Title: COMM domain containing 10 (COMMD10), Gallus gallus

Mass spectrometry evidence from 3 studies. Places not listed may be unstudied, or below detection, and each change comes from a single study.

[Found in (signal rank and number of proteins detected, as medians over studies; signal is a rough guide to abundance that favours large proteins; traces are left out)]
liver [#2600 of 5300 (1 study)]
brain [#3600 of 6300 (1 study)]
midbrain [#3900 of 5800 (1 study)]